== SEMA4B (Semaphorin-4B), Homo sapiens [Q9NPR2] (entries 1 to 156 of 313) ==

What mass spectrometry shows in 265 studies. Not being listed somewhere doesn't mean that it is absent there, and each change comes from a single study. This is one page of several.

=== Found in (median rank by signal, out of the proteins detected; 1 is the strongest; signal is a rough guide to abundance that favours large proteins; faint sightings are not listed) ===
aqueous humor  #320 of 780 (5 studies, 290 to 380)
cerebrospinal fluid  #400 of 920 (15 studies, middle half 380 to 450)
DU145 cells  #1100 of 6200 (2 studies, 980 to 1100)
vitreous humor  #360 of 640 (3 studies, 130 to 370)
fibroblasts  #980 of 4700 (2 studies, 390 to 1600)
H441 cells  #1400 of 7600 (3 studies, 880 to 3700)
amniotic fluid  #750 of 1700 (2 studies, 560 to 940)
blood plasma  #540 of 920 (4 studies, 140 to 750)
Panc-1 cells  #1500 of 6200 (6 studies, 1200 to 2800)
proximal tubular epithelial cells  #1600 of 6400 (1 study)
intestinal epithelial cell monolayers  #1800 of 5500 (1 study)
colon organoids  #2300 of 7500 (1 study)
RT-112 cells  #1300 of 2600 (1 study)
SKOV3-IP1 cells  #2200 of 6300 (1 study)
enteroids  #2200 of 6300 (1 study)
LM2 cells  #2400 of 7400 (1 study)
N/TERT-1 keratinocytes  #2300 of 6900 (1 study)
A549-ACE2 cells (Homo sapiens with Severe acute respiratory syndrome-related coronavirus)  #2100 of 5700 (1 study)
VM-Cub-1 cells  #1400 of 2400 (1 study)
intestinal organoid monolayers (Homo sapiens with microbial community)  #2300 of 6300 (1 study)
CFPAC-1 cells  #1400 of 2300 (1 study)
esophagus  #2300 of 5900 (2 studies, 2000 to 2700)
urinary bladder  #2100 of 4600 (1 study)
pancreas  #2300 of 5400 (2 studies, 2200 to 2400)
renal proximal tubular epithelial cells (Homo sapiens with BK polyomavirus)  #2700 of 7500 (1 study)
urine  #1600 of 2400 (3 studies, 1200 to 1800)
OECM-1 cells  #2600 of 6700 (1 study)
anterior lens capsule  #2400 of 5500 (1 study)
ovarian tumor  #3100 of 8900 (1 study)
colon goblet cells  #2700 of 6800 (1 study)
renal proximal tubular epithelial cells  #2800 of 7500 (1 study)
A-498 cells  #2400 of 5300 (2 studies, 1700 to 3000)
epithelial cells  #1800 of 2900 (1 study)
choroid plexus organoids  #2700 of 6300 (1 study)
lung  #3300 of 8800 (3 studies, 2700 to 4500)
pleura  #2600 of 5500 (1 study)
urothelial cells (Homo sapiens with BK polyomavirus)  #3000 of 7500 (1 study)
keratinocytes  #2200 of 3800 (2 studies, 2100 to 2200)
carotid atherosclerotic plaque  #2400 of 4400 (1 study)
urothelial cells  #3100 of 7500 (1 study)
KYSE-270 cells  #3200 of 8300 (1 study)
lentoid bodies  #3300 of 8700 (1 study)
A549-ACE2 cells  #2700 of 5700 (1 study)
organotypic epidermis  #3000 of 6700 (1 study)
OKF6/TERT1 cells  #2300 of 4100 (1 study)
metastatic pancreatic ductal adenocarcinoma tumor  #3000 of 7000 (1 study)
A549-ACE2 cells (Homo sapiens with Severe acute respiratory syndrome coronavirus 2)  #2800 of 5700 (1 study)
pancreatic tumor  #3400 of 8200 (2 studies, 3100 to 3700)
KM12 cells  #2800 of 5500 (2 studies, 2800 to 2900)
blood neutrophils  #2100 of 3100 (3 studies, 1100 to 3100)
KM12SM cells  #3100 of 6700 (1 study)
BT-20 cells  #3500 of 8100 (1 study)
prostate cancer organoids  #3300 of 7100 (1 study)
AsPC-1 cells  #3300 of 6700 (1 study)
NCI-H929 cells  #3700 of 8500 (1 study)
KM12C cells  #3300 of 6800 (1 study)
ARPE-19 cells  #3700 of 8300 (1 study)
NCI-H1568 cells  #3500 of 7200 (1 study)
SU.86.86 cells  #3800 of 7900 (1 study)
kidney  #3400 of 6400 (1 study)
NCI-H660 cells  #4100 of 9500 (1 study)
head and neck squamous cell carcinoma tumor  #4100 of 9200 (1 study)
SK-OV-3 cells  #2900 of 4400 (2 studies, 2500 to 3200)
trophectoderm-like cells  #4000 of 8600 (1 study)
brain  #3500 of 6300 (1 study)
embryoid bodies  #4300 of 9500 (1 study)
lung tumor  #3600 of 6800 (2 studies, 3100 to 4100)
PC-3 cells  #3700 of 7200 (4 studies, 2600 to 5000)
breast tumor  #3000 of 4600 (1 study)
pancreatic islets  #3700 of 6900 (1 study)
mesenchymal stem cells  #3700 of 6800 (1 study)
jejunal enteroids  #3700 of 6700 (1 study)
iPSC-derived cardiomyocyte differentiation culture  #3000 of 4400 (1 study)
transplanted colon organoids  #3100 of 4700 (1 study)
lung adenocarcinoma cells  #3800 of 7100 (2 studies, 2600 to 5000)
BT-549 cells  #3900 of 7200 (2 studies, 3700 to 4100)
MCF-7 cells  #3900 of 7300 (6 studies, 1900 to 5700)
U2OS cells  #4300 of 8700 (1 study)
iPSC-derived retinal pigment epithelium  #4000 of 7600 (1 study)
colorectal tumor  #4600 of 10000 (1 study)
cortical organoids  #3600 of 6100 (1 study)
kidney cortex  #3700 of 6200 (1 study)
induced pluripotent stem cells  #4200 of 7800 (8 studies, middle half 2400 to 4500)
cultured cancer cells  #4300 of 8300 (1 study)
cerebral cortex  #3800 of 6200 (2 studies, 3600 to 3900)
HT-1080 cells  #4300 of 8200 (3 studies, 870 to 5100)
MDA-MB-231 cells  #4000 of 6800 (6 studies, 3000 to 4900)
pericytes (Homo sapiens with Severe acute respiratory syndrome coronavirus 2)  #3900 of 6500 (1 study)
TT cells  #4400 of 8100 (1 study)
pericytes (Homo sapiens with Human immunodeficiency virus 1 with Severe acute respiratory syndrome coronavirus 2)  #4000 of 6500 (1 study)
MM.1S cells  #4500 of 8300 (1 study)
bronchial epithelial cells  #3600 of 5500 (1 study)
gastric cancer cell lines  #4300 of 7500 (1 study)
exocrine pancreas  #4100 of 6700 (1 study)
iPSC-derived neural cells  #4500 of 8300 (1 study)
A549 cells  #4300 of 7400 (7 studies, 3000 to 6300)
induced hepatocytes  #3900 of 5900 (1 study)
MFM223 and MDA-MB-231 cells  #4200 of 6900 (1 study)
bronchial epithelial cells (Homo sapiens with Severe acute respiratory syndrome-related coronavirus)  #3700 of 5400 (1 study)
cardiac organoids  #4100 of 6600 (1 study)
HCT116 cells  #4900 of 9100 (2 studies, 4100 to 5700)
HaCaT cells  #4500 of 7700 (2 studies, 3800 to 5200)
pericytes  #4200 of 6500 (1 study)
glioblastoma  #4700 of 8300 (2 studies, 4300 to 5100)
HaCaT cells (Homo sapiens with Human alphaherpesvirus 1)  #3900 of 5800 (1 study)
T47D cells  #4300 of 6900 (1 study)
iPSC-derived cardiomyocytes  #4900 of 8600 (2 studies, 3700 to 6200)
LNCaP cells  #5000 of 8800 (1 study)
white matter  #4400 of 6900 (1 study)
skin organoid epidermis  #4500 of 7100 (1 study)
tumor  #4200 of 6200 (1 study)
A549 cells (Homo sapiens with Influenza A virus)  #5000 of 8600 (1 study)
Ishikawa cells  #4500 of 6800 (1 study)
MCF10A cells  #4700 of 7300 (4 studies, 1900 to 5000)
A549-hACE2 cells  #4600 of 6700 (1 study)
kidney tubular epithelial cells  #5400 of 9200 (1 study)
HT-29 cells  #5200 of 8300 (4 studies, 3400 to 5600)
COR-L24 cells  #5200 of 8500 (1 study)
OCI-Ly1 cells  #5000 of 7900 (1 study)
placenta barrier model  #4800 of 7000 (1 study)
A549-hACE2 cells (Homo sapiens with Severe acute respiratory syndrome coronavirus 2)  #4700 of 6700 (1 study)
JJN-3 cells  #5300 of 8400 (1 study)
LS1034 cells  #5100 of 7900 (1 study)
SW1990 cells  #4900 of 7000 (1 study)
embryonic stem cells  #5600 of 9000 (3 studies, 3900 to 6400)
HepG2 cells  #5500 of 8200 (1 study)
Huh7 cells  #7100 of 11000 (1 study)
LS180 cells  #7200 of 11000 (1 study)

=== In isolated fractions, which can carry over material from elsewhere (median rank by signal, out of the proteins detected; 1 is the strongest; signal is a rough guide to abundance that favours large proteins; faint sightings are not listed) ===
brain microvascular endothelial cells, extracellular vesicles  #12 of 1500 (1 study)
PANC-1 cells, cell surface  #57 of 1400 (1 study)
colorectal cancer organoids, culture medium  #110 of 3700 (1 study)
PANC-1 cells, culture medium  #86 of 1600 (3 studies, 18 to 130)
HaCaT cells, cell surface  #87 of 1100 (1 study)
kidney organoids, cell surface  #56 of 350 (1 study)
HBEC34-KT cells, culture medium  #120 of 1400 (1 study)
COLO 205 cells, culture medium  #150 of 2200 (1 study)
HT-29 cells, culture medium  #180 of 2200 (1 study)
BxPC-3 cells, culture medium  #200 of 2600 (1 study)
monocytes, cell surface  #100 of 500 (1 study)
HBEC3-KT cells, culture medium  #110 of 460 (1 study)
Capan-2 cells, culture medium  #140 of 560 (1 study)
H1975 cells, culture medium  #160 of 640 (1 study)
CD14+ monocytes, cell surface  #140 of 500 (1 study)
AsPC-1 cells, culture medium  #230 of 1300 (1 study)
HCC4006 cells, culture medium  #200 of 850 (1 study)
A431 cells, culture medium  #230 of 1100 (1 study)
HaCaT cells, culture medium  #240 of 1100 (1 study)
blood plasma, depleted of abundant proteins  #350 of 2200 (3 studies, 270 to 640)
H1703 cells, culture medium  #250 of 1100 (1 study)
MCF-7 cells, extracellular vesicles  #340 of 2000 (1 study)
plasma cells, cell surface  #460 of 3500 (1 study)
HNSCC cell lines, culture medium  #440 of 3000 (1 study)
MIA PaCa-2 cells, cell surface  #300 of 1300 (1 study)
MIA PaCa-2 cells, culture medium  #360 of 1900 (2 studies, 120 to 610)
LS1034 cells, culture medium  #650 of 5700 (1 study)
REH cells, cell surface  #430 of 2300 (1 study)